**Mus musculus Maged2 Melanoma-associated antigen D1 [Q9ER67]**

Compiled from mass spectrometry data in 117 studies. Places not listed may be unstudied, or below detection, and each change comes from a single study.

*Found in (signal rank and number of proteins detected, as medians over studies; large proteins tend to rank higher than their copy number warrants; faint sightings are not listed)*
- posterior presomitic mesoderm: no. 780 of 7400 (1 study)
- anterior presomitic mesoderm: no. 830 of 7500 (1 study)
- MIN6 cells: no. 960 of 8300 (1 study)
- somites: no. 910 of 7500 (1 study)
- tail tendon: no. 660 of 2300 (1 study)
- nucleus pulposus: no. 950 of 4300 (1 study)
- spinal cord neural stem cells: no. 1300 of 5400 (1 study)
- neocortex: no. 1400 of 5100 (1 study)
- spinal cord stem cell cultures: no. 1400 of 4900 (1 study)
- fibroblasts: no. 1800 of 7900 (1 study)
- cortical astrocytes: no. 1600 of 6500 (1 study)
- pancreatic epithelial cells: no. 1600 of 5400 (1 study)
- embryonic cerebral cortex: no. 1800 of 6200 (2 studies, 1500 to 2100)
- head: no. 1800 of 5800 (1 study)
- lens fiber cells: no. 1200 of 2300 (1 study)
- skin fibroblasts: no. 1800 of 5400 (1 study)
- induced regulatory T cells: no. 1600 of 3800 (1 study)
- embryonic fibroblasts: no. 2100 of 6700 (8 studies, middle half 1700 to 2400)
- back skin: no. 1600 of 3600 (1 study)
- Pfa1 cells: no. 1700 of 4100 (1 study)
- 3T3-L1 adipocytes: no. 1600 of 3000 (1 study)
- Th17 cells: no. 2300 of 6000 (1 study)
- retinal progenitor cells: no. 2100 of 4700 (1 study)
- testis: no. 2600 of 7200 (3 studies, 1800 to 2700)
- lung fibroblasts: no. 2600 of 7100 (1 study)
- forepaw: no. 1900 of 3500 (1 study)
- cortical neurons: no. 2600 of 6500 (4 studies, 1800 to 3200)
- embryo: no. 2400 of 5700 (1 study)
- NSC-34 cells: no. 2600 of 6300 (1 study)
- primary neurons: no. 3200 of 9200 (1 study)
- neural stem cells: no. 2000 of 3400 (1 study)
- thalamus: no. 3300 of 8800 (1 study)
- C2C12 cells: no. 2700 of 6100 (2 studies, 1900 to 3600)
- BV-2 cells: no. 3200 of 8100 (1 study)
- thoracic aorta: no. 3200 of 7900 (1 study)
- MH22a cells: no. 2900 of 6300 (1 study)
- pancreatic islets: no. 3000 of 5900 (3 studies, 2100 to 3300)
- forebrain: no. 3400 of 7600 (1 study)
- primary myoblasts: no. 3100 of 6000 (1 study)
- brain: no. 3300 of 6900 (9 studies, middle half 2200 to 3700)
- left atrium: no. 3000 of 5500 (1 study)
- N9 microglia: no. 3300 of 6300 (1 study)
- lymph node T cells: no. 3500 of 7000 (1 study)
- hippocampal neurons: no. 3600 of 7300 (2 studies)
- gastruloids: no. 3200 of 5500 (1 study)
- glomerulus: no. 3500 of 6300 (1 study)
- neural progenitor cells: no. 3500 of 6300 (1 study)
- cultured hippocampal neurons: no. 3000 of 4400 (1 study)
- embryonic stem cells: no. 3500 of 5900 (6 studies, 2700 to 4900)
- Ba/F3 cells: no. 3500 of 5700 (1 study)
- right atrium: no. 3400 of 5500 (1 study)
- lung: no. 4100 of 7900 (5 studies, 1700 to 5400)
- CGR8 cells: no. 3600 of 6000 (1 study)
- cultured microglia: no. 3900 of 7000 (1 study)
- heart left ventricle: no. 3400 of 5100 (1 study)
- pancreas: no. 4300 of 7900 (1 study)
- bEnd.3 cells: no. 3600 of 5600 (1 study)
- right ventricle: no. 3400 of 5100 (1 study)
- Th2 cells: no. 4100 of 7200 (1 study)
- pluripotent stem cells: no. 4100 of 7000 (1 study)
- kidney glomerulus: no. 4600 of 8800 (1 study)
- bone marrow-derived macrophages: no. 4200 of 7100 (2 studies, 3800 to 4600)
- blood progenitor cells: no. 4500 of 8300 (1 study)
- cerebral cortex: no. 4100 of 6800 (2 studies, 3500 to 4800)
- hippocampus: no. 4300 of 7200 (4 studies, 4000 to 4500)
- striatum: no. 4300 of 7200 (2 studies, 4300 to 4400)
- cortex: no. 4300 of 6700 (1 study)
- prefrontal cortex: no. 4200 of 6300 (2 studies, 4000 to 4500)
- glomeruli: no. 5300 of 9700 (1 study)
- liver sinusoidal endothelial cells: no. 4400 of 6500 (1 study)
- IMG microglial cells: no. 4800 of 7700 (2 studies, 4400 to 5200)
- podocytes: no. 5100 of 7400 (1 study)

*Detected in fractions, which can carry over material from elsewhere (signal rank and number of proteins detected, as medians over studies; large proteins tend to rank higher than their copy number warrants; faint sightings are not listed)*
- primary myoblasts, cytoplasm: no. 960 of 3800 (1 study)

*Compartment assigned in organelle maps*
- actin-binding proteins: cortical neurons, primary neurons

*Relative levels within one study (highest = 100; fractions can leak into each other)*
- BV-2 cells 100, cultured microglia 54, microglia 7

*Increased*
- interscapular brown adipose tissue of mice; high-fat diet vs normal chow diet: 1.6x (n=4)
- primary CD4+ T cells from mice transduced with a Foxk1 vector vs primary CD4+ T cells from mice transduced with an empty vector; FOXK1 overexpression vs empty vector, both activated with CD3/CD28 for 48 h: 1.8x (n=4)
- mouse embryonic stem cell-derived gastruloids; 48 h vs 0 h: 1.6x (n=3)
- mouse embryonic stem cell-derived gastruloids; 72 h vs 0 h: 1.8x (n=3)
- mouse embryonic stem cell-derived gastruloids; 96 h vs 0 h: 2.3x (n=3)
- mouse embryonic stem cell-derived gastruloids; 120 h vs 0 h: 2x (n=3)
- hearts of mice; AAV wild-type Rbm20 vs PBS, in wild-type mice: 1.5x (n=4)
- liver of mice; CDAHFD vs regular chow: 2.3x (n=6)
- livers of adult female mice after 24 h fasting; hepatocyte Tsc1 knockout with RagA GTP vs wild type: 1.9x (n=4)
- quiescent primary lung fibroblasts from mice, grown to confluence in culture; 32 °C vs 37 °C, both in 350 mOsm/l medium: 1.4x (n=2)
- mouse MH22a hepatoma cells; tirapazamine-resistant subline (kept in 5 µM tirapazamine) vs parental line: 1.6x (n=3)
- retina of Oat mutant mouse line; Oat knockout vs heterozygous: 1.6x (n=4)

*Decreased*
- mouse 661W photoreceptor-derived cells; 50 uM H2O2 for 12 h vs untreated: 1.7x (n=3)
- splenic CD23+ B cells from mice, purified and stimulated in vitro; TLR9 ligand added vs none, in Rock1 knockout B cells stimulated with anti-IgM and anti-CD40: 1.3x (n=4)
- bone marrow-derived macrophages differentiated in vitro with M-CSF from C57BL/6J mice; LPS plus dexamethasone vs LPS alone (24 h): 1.6x (n=4)
- brain of C57BL/6J mice; 4 weeks vs 1 week of age: 4.9x (n=9)
- mouse embryonic fibroblasts and early iPSC colonies during reprogramming with Yamanaka factors; CYLD-deficient vs wild-type, day 3 of reprogramming: 2x (n=3)
- mouse embryonic fibroblasts and early iPSC colonies during reprogramming with Yamanaka factors; CYLD-deficient vs wild-type, day 4 of reprogramming: 4.4x (n=3)
- mouse embryonic fibroblasts with wild-type eIF2α (S/S); 200 nM halofuginone (5 h) vs untreated, in eIF2α S/S cells: 1.3x (n=2)
- mouse embryonic fibroblasts; 1.5 mM IMT (48 h) vs untreated control: 1.7x (n=4)
- mouse E14Tg2a embryonic stem cells; 2iL to serum/LIF for 3 days vs 2iL: 1.9x (n=3)
- kidney of C57BL/6J mice; 4 weeks vs 1 week of age: 5.3x (n=10)
- mouse MBEC4 brain microvascular endothelial cells; low arginine vs normal arginine medium, both with DMSO: 2.4x (n=3)
- mouse MBEC4 brain microvascular endothelial cells; low arginine vs normal arginine medium, both with GCN2iB: 2.3x (n=3)
- matrix vesicles isolated from extracellular matrix of MC3T3-E1 mouse osteoblast cultures; day 21 vs day 7 of osteogenic differentiation: 2.2x (n=3)
- mouse NIH/3T3 fibroblasts; cycloheximide vs control: quantified only in Control (n=4)
- spleen of C57BL/6J mice; 4 weeks vs 1 week of age: 2.5x (n=10)

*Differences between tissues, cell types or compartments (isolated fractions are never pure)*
- Mus musculus; brain capillary fraction vs whole brain lysate: 2.4x lower (n=4)
- FACS-sorted cells from mouse embryonic stem cell-derived gastruloids; RFP-positive vs reporter-negative cells: 1.8x higher (n=3)
- Mus musculus; kidney vs brain: 1.9x lower (n=2)
- heart tissue of mice; left atrium vs left ventricle: quantified only in left atrium (n=3)
- Mus musculus; liver vs brain: 3x lower (n=2)

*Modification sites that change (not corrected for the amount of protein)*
- S101 phosphorylation (Q9ER67): ULK1/ULK2 double knockout mouse embryonic fibroblasts; HBSS starvation (1 h) vs fed DMEM, in ULK1-re-expressing cells: 2.1x higher (n=5)
- S101 phosphorylation (Q99PB4): quiescent primary lung fibroblasts from mice, grown to confluence in culture; 32 °C vs 37 °C, both in 350 mOsm/l medium: 1.7x higher (n=2)
- S191 phosphorylation (Q9ER67): mouse 3T3-L1 adipocytes differentiated in culture; dexamethasone vs untreated, both insulin-stimulated: 4x lower (n=4)
- S191 phosphorylation (Q9ER67): mouse 3T3-L1 adipocytes differentiated in culture; dexamethasone vs untreated, both unstimulated: 4x lower (n=4)
- S191 phosphorylation (Q9ER67): ULK1/ULK2 double knockout mouse embryonic fibroblasts; HBSS starvation (1 h) vs fed DMEM, in ULK1-re-expressing cells: 1.8x higher (n=5)
- S191 phosphorylation (Q99PB4): quiescent primary lung fibroblasts from mice, grown to confluence in culture; 32 °C vs 37 °C, both in 350 mOsm/l medium: 1.9x higher (n=2)
- S194 phosphorylation (Q9ER67): mouse 3T3-L1 adipocytes differentiated in culture; dexamethasone vs untreated, both insulin-stimulated: 5.1x lower (n=4)
- S194 phosphorylation (Q9ER67): mouse 3T3-L1 adipocytes differentiated in culture; dexamethasone vs untreated, both unstimulated: 4x lower (n=4)
- S194 phosphorylation (Q99PB4): quiescent primary lung fibroblasts from mice, grown to confluence in culture; 450 mOsm/l medium vs 350 mOsm/l control, both at 37 °C: 1.6x higher (n=2)
- S197 phosphorylation (Q99PB4): quiescent primary lung fibroblasts from mice, grown to confluence in culture; 450 mOsm/l medium vs 350 mOsm/l control, both at 37 °C: 2.1x higher (n=2)
- S247 phosphorylation (Q9ER67): hippocampus of adult male C57BL/6N mice; pilocarpine-induced status epilepticus vs mock treatment, both 4 h after, diazepam given to both: 1.3x lower (n=4)
- S264 phosphorylation (Q9ER67): ULK1/ULK2 double knockout mouse embryonic fibroblasts; HBSS starvation (1 h) vs fed DMEM, in ULK1-re-expressing cells: 2.4x higher (n=5)
- S265 phosphorylation (Q9ER67): mouse Ba/F3 pro-B cells expressing JAK2; JAK2 V617F vs wild-type JAK2, both untreated: quantified only in V617F untreated (n=4)
- S84 phosphorylation (Q99PB4): quiescent primary lung fibroblasts from mice, grown to confluence in culture; 450 mOsm/l medium vs 350 mOsm/l control, both at 37 °C: 1.5x higher (n=2)
- T121 phosphorylation (Q9ER67): mouse 3T3-L1 adipocytes differentiated in culture; insulin (100 nM, 10 min) vs no insulin, in antimycin A-treated cells: 1.8x higher (n=4)
- T121 phosphorylation (Q9ER67): mouse 3T3-L1 adipocytes differentiated in culture; dexamethasone vs untreated, both insulin-stimulated: 10x lower (n=4)